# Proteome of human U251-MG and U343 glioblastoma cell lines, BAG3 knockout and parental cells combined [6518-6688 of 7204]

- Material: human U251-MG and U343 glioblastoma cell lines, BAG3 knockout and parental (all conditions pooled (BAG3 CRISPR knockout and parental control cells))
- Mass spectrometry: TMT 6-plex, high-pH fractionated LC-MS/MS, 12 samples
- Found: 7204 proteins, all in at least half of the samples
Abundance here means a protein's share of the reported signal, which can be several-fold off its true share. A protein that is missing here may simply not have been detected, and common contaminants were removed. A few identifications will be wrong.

| Rank | Gene | Protein id | Description | Amount (ppm) |
| --- | --- | --- | --- | --- |
| 6518 | MBOAT2 | Q6ZWT7 | Membrane-bound glycerophospholipid O-acyltransferase 2 | 5.1 |
| 6519 | FUCA1 | P04066 | Tissue alpha-L-fucosidase | 5.1 |
| 6520 | MIS18BP1 | Q6P0N0 | Mis18-binding protein 1 | 5.1 |
| 6521 | PRKD3 | O94806 | Serine/threonine-protein kinase D3 | 5.1 |
| 6522 | GLDC | P23378 | Glycine dehydrogenase (decarboxylating), mitochondrial | 5.1 |
| 6523 | SPG11 | Q96JI7 | Spatacsin | 5.1 |
| 6524 | NOL12 | Q9UGY1 | Nucleolar protein 12 | 5.1 |
| 6525 | MAZ | P56270 | Myc-associated zinc finger protein | 5.1 |
| 6526 | RAB9B | Q9NP90 | Ras-related protein Rab-9B | 5.1 |
| 6527 | NDEL1 | Q9GZM8 | Nuclear distribution protein nudE-like 1 | 5.1 |
| 6528 | ACP6 | Q9NPH0 | Lysophosphatidic acid phosphatase type 6 | 5.1 |
| 6529 | PPM1D | O15297 | Protein phosphatase 1D | 5.1 |
| 6530 | L3MBTL2 | Q969R5 | Lethal(3)malignant brain tumor-like protein 2 | 5.1 |
| 6531 | RMI2 | Q96E14 | RecQ-mediated genome instability protein 2 | 5 |
| 6532 | GAS7 | O60861 | Growth arrest-specific protein 7 | 5 |
| 6533 | PHLDB2 | Q86SQ0 | Pleckstrin homology-like domain family B member 2 | 5 |
| 6534 | IFT52 | Q9Y366 | Intraflagellar transport protein 52 homolog | 5 |
| 6535 | TYK2 | P29597 | Non-receptor tyrosine-protein kinase TYK2 | 5 |
| 6536 | ICA1L | Q8NDH6 | Islet cell autoantigen 1-like protein | 5 |
| 6537 | FAAP100 | Q0VG06 | Fanconi anemia core complex-associated protein 100 | 5 |
| 6538 | DNA2 | P51530 | DNA replication ATP-dependent helicase/nuclease DNA2 | 5 |
| 6539 | AASDH | Q4L235 | Beta-alanine-activating enzyme | 5 |
| 6540 | ZNF701/ZNF888/ZNF468/… | Q9NV72 | Zinc finger protein 701 | 4.9 |
| 6541 | FBXL20 | Q96IG2 | F-box/LRR-repeat protein 20 | 4.9 |
| 6542 | SYT17 | Q9BSW7 | Synaptotagmin-17 | 4.9 |
| 6543 | MED13 | Q9UHV7 | Mediator of RNA polymerase II transcription subunit 13 | 4.9 |
| 6544 | SIAH1 | Q8IUQ4 | E3 ubiquitin-protein ligase SIAH1 | 4.9 |
| 6545 | CARD8 | Q9Y2G2 | Caspase recruitment domain-containing protein 8 | 4.9 |
| 6546 | SLC6A8 | P48029 | Sodium- and chloride-dependent creatine transporter 1 | 4.9 |
| 6547 | IBTK | Q9P2D0 | Inhibitor of Bruton tyrosine kinase | 4.9 |
| 6548 | E2F1 | Q01094 | Transcription factor E2F1 | 4.9 |
| 6549 | RBMS3 | Q6XE24 | RNA-binding motif, single-stranded-interacting protein 3 | 4.9 |
| 6550 | ELK1 | P19419 | ETS domain-containing protein Elk-1 | 4.9 |
| 6551 | CDC25C | P30307 | M-phase inducer phosphatase 3 | 4.9 |
| 6552 | FHDC1 | Q9C0D6 | FH2 domain-containing protein 1 | 4.9 |
| 6553 | TMEM100 | Q9NV29 | Transmembrane protein 100 | 4.9 |
| 6554 | PABIR1 | Q96E09 | PPP2R1A-PPP2R2A-interacting phosphatase regulator 1 | 4.9 |
| 6555 | TMEM231 | Q9H6L2 | Transmembrane protein 231 | 4.9 |
| 6556 | TMEM256 | Q8N2U0 | Transmembrane protein 256 | 4.9 |
| 6557 | MTFR2 | Q6P444 | Mitochondrial fission regulator 2 | 4.9 |
| 6558 | OLFM2 | O95897 | Noelin-2 | 4.8 |
| 6559 | ING5 | Q8WYH8 | Inhibitor of growth protein 5 | 4.8 |
| 6560 | GCFC2 | P16383 | Intron Large complex component GCFC2 | 4.8 |
| 6561 | MLKL | Q8NB16 | Mixed lineage kinase domain-like protein | 4.8 |
| 6562 | HASPIN | Q8TF76 | Serine/threonine-protein kinase haspin | 4.8 |
| 6563 | FANCA | O15360 | Fanconi anemia group A protein | 4.8 |
| 6564 | CEP89 | Q96ST8 | Centrosomal protein of 89 kDa | 4.8 |
| 6565 | PASK | Q96RG2 | PAS domain-containing serine/threonine-protein kinase | 4.8 |
| 6566 | SLC16A3 | O15427 | Monocarboxylate transporter 4 | 4.8 |
| 6567 | NISCH | Q9Y2I1 | Nischarin | 4.8 |
| 6568 | GPN3 | Q9UHW5 | GPN-loop GTPase 3 | 4.8 |
| 6569 | FBXL19/C1QL1 | Q6PCT2 | F-box/LRR-repeat protein 19 | 4.8 |
| 6570 | TERF1 | P54274 | Telomeric repeat-binding factor 1 | 4.8 |
| 6571 | PRUNE2 | Q8WUY3 | Protein prune homolog 2 | 4.8 |
| 6572 | MMADHC | Q9H3L0 | Cobalamin trafficking protein CblD | 4.8 |
| 6573 | H2BC14 | Q99879 | Histone H2B type 1-M | 4.8 |
| 6574 | ABCA2 | Q9BZC7 | ATP-binding cassette sub-family A member 2 | 4.8 |
| 6575 | C1orf43 | Q9BWL3 | Protein C1orf43 | 4.8 |
| 6576 | RHBDF1 | Q96CC6 | Inactive rhomboid protein 1 | 4.8 |
| 6577 | ST3GAL1 | Q11201 | CMP-N-acetylneuraminate-beta-galactosamide-alpha-2,3-sialyltransferase 1 | 4.7 |
| 6578 | NCBP2AS2 | Q69YL0 | Protein NCBP2AS2 | 4.7 |
| 6579 | YAF2 | Q8IY57 | YY1-associated factor 2 | 4.7 |
| 6580 | OTUD5 | Q96G74 | OTU domain-containing protein 5 | 4.7 |
| 6581 | CISD3 | P0C7P0 | CDGSH iron-sulfur domain-containing protein 3, mitochondrial | 4.7 |
| 6582 | TFDP1 | Q14186 | Transcription factor Dp-1 | 4.7 |
| 6583 | NPAT | Q14207 | Protein NPAT | 4.7 |
| 6584 | HDDC3 | Q8N4P3 | Guanosine-3',5'-bis(diphosphate) 3'-pyrophosphohydrolase MESH1 | 4.7 |
| 6585 | AGO3 | Q9H9G7 | Protein argonaute-3 | 4.7 |
| 6586 | ISCA2 | Q86U28 | Iron-sulfur cluster assembly 2 homolog, mitochondrial | 4.7 |
| 6587 | CCDC186 | Q7Z3E2 | Coiled-coil domain-containing protein 186 | 4.7 |
| 6588 | FREM2 | Q5SZK8 | FRAS1-related extracellular matrix protein 2 | 4.7 |
| 6589 | FAM8A1 | Q9UBU6 | Protein FAM8A1 | 4.7 |
| 6590 | TFPT | P0C1Z6 | TCF3 fusion partner | 4.7 |
| 6591 | CHPT1 | Q8WUD6 | Cholinephosphotransferase 1 | 4.7 |
| 6592 | MYPOP | Q86VE0 | Myb-related transcription factor, partner of profilin | 4.7 |
| 6593 | CEP43 | O95684 | Centrosomal protein 43 | 4.7 |
| 6594 | TREX1 | Q9NSU2 | Three-prime repair exonuclease 1 | 4.6 |
| 6595 | YY1AP1 | Q9H869 | YY1-associated protein 1 | 4.6 |
| 6596 | OLFML1 | Q6UWY5 | Olfactomedin-like protein 1 | 4.6 |
| 6597 | BICC1 | Q9H694 | Protein bicaudal C homolog 1 | 4.6 |
| 6598 | ENTPD4 | Q9Y227 | Ectonucleoside triphosphate diphosphohydrolase 4 | 4.6 |
| 6599 | PPP1R12B | O60237 | Protein phosphatase 1 regulatory subunit 12B | 4.6 |
| 6600 | INO80B | Q9C086 | INO80 complex subunit B | 4.6 |
| 6601 | NET1 | Q7Z628 | Neuroepithelial cell-transforming gene 1 protein | 4.6 |
| 6602 | RGS14 | O43566 | Regulator of G-protein signaling 14 | 4.6 |
| 6603 | GPAT3 | Q53EU6 | Glycerol-3-phosphate acyltransferase 3 | 4.6 |
| 6604 | COQ3 | Q9NZJ6 | Ubiquinone biosynthesis O-methyltransferase, mitochondrial | 4.6 |
| 6605 | TRAF3 | Q13114 | TNF receptor-associated factor 3 | 4.6 |
| 6606 | ACTBL2 | Q562R1 | Beta-actin-like protein 2 | 4.6 |
| 6607 | LSM11 | P83369 | U7 snRNA-associated Sm-like protein LSm11 | 4.6 |
| 6608 | PHC1 | P78364 | Polyhomeotic-like protein 1 | 4.6 |
| 6609 | DOCK10 | Q96BY6 | Dedicator of cytokinesis protein 10 | 4.6 |
| 6610 | LAGE3 | Q14657 | EKC/KEOPS complex subunit LAGE3 | 4.6 |
| 6611 | DNLZ | Q5SXM8 | DNL-type zinc finger protein | 4.6 |
| 6612 | CEP250 | Q9BV73 | Centrosome-associated protein CEP250 | 4.6 |
| 6613 | UBE2J2 | Q8N2K1 | Ubiquitin-conjugating enzyme E2 J2 | 4.6 |
| 6614 | IRF9 | Q00978 | Interferon regulatory factor 9 | 4.5 |
| 6615 | VMP1 | Q96GC9 | Vacuole membrane protein 1 | 4.5 |
| 6616 | CEP192 | Q8TEP8 | Centrosomal protein of 192 kDa | 4.5 |
| 6617 | SNX33 | Q8WV41 | Sorting nexin-33 | 4.5 |
| 6618 | GDAP2 | Q9NXN4 | Ganglioside-induced differentiation-associated protein 2 | 4.5 |
| 6619 | PSRC1 | Q6PGN9 | Proline/serine-rich coiled-coil protein 1 | 4.5 |
| 6620 | BRMS1 | Q9HCU9 | Breast cancer metastasis-suppressor 1 | 4.5 |
| 6621 | DNAL1 | Q4LDG9 | Dynein axonemal light chain 1 | 4.5 |
| 6622 | JUN | P05412 | Transcription factor Jun | 4.5 |
| 6623 | SMURF2/SMURF1 | Q9HAU4 | E3 ubiquitin-protein ligase SMURF2 | 4.5 |
| 6624 | CENPT | Q96BT3 | Centromere protein T | 4.5 |
| 6625 | SLC22A23 | A1A5C7 | Solute carrier family 22 member 23 | 4.5 |
| 6626 | PPTC7 | Q8NI37 | Protein phosphatase PTC7 homolog | 4.5 |
| 6627 | CASP9 | P55211 | Caspase-9 | 4.5 |
| 6628 | TAB2 | Q9NYJ8 | TGF-beta-activated kinase 1 and MAP3K7-binding protein 2 | 4.5 |
| 6629 | TMEM222 | Q9H0R3 | Transmembrane protein 222 | 4.5 |
| 6630 | MSL1 | Q68DK7 | Male-specific lethal 1 homolog | 4.5 |
| 6631 | FZR1 | Q9UM11 | Fizzy-related protein homolog | 4.5 |
| 6632 | BRPF3 | Q9ULD4 | Bromodomain and PHD finger-containing protein 3 | 4.5 |
| 6633 | HOXB4 | P17483 | Homeobox protein Hox-B4 | 4.5 |
| 6634 | LRCH1 | Q9Y2L9 | Leucine-rich repeat and calponin homology domain-containing protein 1 | 4.4 |
| 6635 | PJA1 | Q8NG27 | E3 ubiquitin-protein ligase Praja-1 | 4.4 |
| 6636 | PUS7L | Q9H0K6 | Pseudouridylate synthase PUS7L | 4.4 |
| 6637 | UXS1 | Q8NBZ7 | UDP-glucuronic acid decarboxylase 1 | 4.4 |
| 6638 | BORCS7 | Q96B45 | BLOC-1-related complex subunit 7 | 4.4 |
| 6639 | HJURP | Q8NCD3 | Holliday junction recognition protein | 4.4 |
| 6640 | PTTG1/PTTG2/PTTG3P | O95997 | Securin | 4.4 |
| 6641 | YIF1A | O95070 | Protein YIF1A | 4.4 |
| 6642 | PHF21A | Q96BD5 | PHD finger protein 21A | 4.4 |
| 6643 | ZNF317 | Q96PQ6 | Zinc finger protein 317 | 4.3 |
| 6644 | ATP11B | Q9Y2G3 | Phospholipid-transporting ATPase IF | 4.3 |
| 6645 | KDM5A | P29375 | Lysine-specific demethylase 5A | 4.3 |
| 6646 | ZFHX3 | Q15911 | Zinc finger homeobox protein 3 | 4.3 |
| 6647 | CALB1 | P05937 | Calbindin | 4.3 |
| 6648 | CDH1 | P12830 | Cadherin-1 | 4.3 |
| 6649 | SAV1 | Q9H4B6 | Protein salvador homolog 1 | 4.3 |
| 6650 | DCAF10 | Q5QP82 | DDB1- and CUL4-associated factor 10 | 4.3 |
| 6651 | SELENOK | Q9Y6D0 | Selenoprotein K | 4.3 |
| 6652 | GGT7 | Q9UJ14 | Glutathione hydrolase 7 | 4.3 |
| 6653 | CTNND2 | Q9UQB3 | Catenin delta-2 | 4.3 |
| 6654 | WDR59 | Q6PJI9 | GATOR2 complex protein WDR59 | 4.3 |
| 6655 | BNIP2 | Q12982 | BCL2/adenovirus E1B 19 kDa protein-interacting protein 2 | 4.3 |
| 6656 | TFAP2C | Q92754 | Transcription factor AP-2 gamma | 4.3 |
| 6657 | NTM | Q9P121 | Neurotrimin | 4.3 |
| 6658 | VMA22 | Q96NT0 | Vacuolar ATPase assembly protein VMA22 | 4.3 |
| 6659 | RBM4 | Q9BWF3 | RNA-binding protein 4 | 4.3 |
| 6660 | FOXJ2 | Q9P0K8 | Forkhead box protein J2 | 4.3 |
| 6661 | BRMS1L | Q5PSV4 | Breast cancer metastasis-suppressor 1-like protein | 4.3 |
| 6662 | APOBEC3B/APOBEC3A | Q9UH17 | DNA dC->dU-editing enzyme APOBEC-3B | 4.3 |
| 6663 | TTC39B | Q5VTQ0 | Tetratricopeptide repeat protein 39B | 4.2 |
| 6664 | SNX30 | Q5VWJ9 | Sorting nexin-30 | 4.2 |
| 6665 | PRR5L | Q6MZQ0 | Proline-rich protein 5-like | 4.2 |
| 6666 | CLCN6 | P51797 | H(+)/Cl(-) exchange transporter 6 | 4.2 |
| 6667 | FBXW8 | Q8N3Y1 | F-box/WD repeat-containing protein 8 | 4.2 |
| 6668 | ALPK1 | Q96QP1 | Alpha-protein kinase 1 | 4.2 |
| 6669 | GATC | O43716 | Glutamyl-tRNA(Gln) amidotransferase subunit C, mitochondrial | 4.2 |
| 6670 | FAM219A | Q8IW50 | Protein FAM219A | 4.2 |
| 6671 | STARD3 | Q14849 | StAR-related lipid transfer protein 3 | 4.2 |
| 6672 | SCOC | Q9UIL1 | Short coiled-coil protein | 4.2 |
| 6673 | TIMM22 | Q9Y584 | Mitochondrial import inner membrane translocase subunit Tim22 | 4.2 |
| 6674 | UNC13A | Q9UPW8 | Protein unc-13 homolog A | 4.1 |
| 6675 | CSPP1 | Q1MSJ5 | Centrosome and spindle pole-associated protein 1 | 4.1 |
| 6676 | BOD1 | Q96IK1 | Biorientation of chromosomes in cell division protein 1 | 4.1 |
| 6677 | MAPK1IP1L | Q8NDC0 | MAPK-interacting and spindle-stabilizing protein-like | 4.1 |
| 6678 | DNAJC14 | Q6Y2X3 | DnaJ homolog subfamily C member 14 | 4.1 |
| 6679 | DEPDC1B | Q8WUY9 | DEP domain-containing protein 1B | 4.1 |
| 6680 | HOXD11 | P31277 | Homeobox protein Hox-D11 | 4.1 |
| 6681 | MYO5C | Q9NQX4 | Unconventional myosin-Vc | 4.1 |
| 6682 | PRXL2C | Q7RTV5 | Peroxiredoxin-like 2C | 4.1 |
| 6683 | ZNF8 | P17098 | Zinc finger protein 8 | 4.1 |
| 6684 | SUMF1 | Q8NBK3 | Formylglycine-generating enzyme | 4.1 |
| 6685 | RUNX1 | Q01196 | Runt-related transcription factor 1 | 4.1 |
| 6686 | PPM1J | Q5JR12 | Protein phosphatase 1J | 4.1 |
| 6687 | CENPN | Q96H22 | Centromere protein N | 4 |
| 6688 | CARD19 | Q96LW7 | Caspase recruitment domain-containing protein 19 | 4 |